HDAC2, Histone deacetylase, Bos taurus

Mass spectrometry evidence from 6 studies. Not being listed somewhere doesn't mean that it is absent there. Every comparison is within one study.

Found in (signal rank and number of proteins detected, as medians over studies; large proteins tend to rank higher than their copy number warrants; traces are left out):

• submandibular gland — rank 990 of 3100 (1 study)
• anterior pituitary — rank 1400 of 3800 (1 study)
• myoblasts — rank 1900 of 4800 (1 study)
• MDBK cells (Bos taurus with Caprine alphaherpesvirus 1) — rank 1700 of 3100 (1 study)
• MDBK cells — rank 1700 of 3100 (1 study)
• arcuate nucleus — rank 2000 of 4300 (1 study)
• testis — rank 2800 of 4400 (1 study)

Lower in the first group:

• conventional differentiation medium vs undifferentiated myoblasts in myoblast medium [primary bovine myoblast lines derived from skeletal muscle and expanded in culture]: 1.4x (n=2)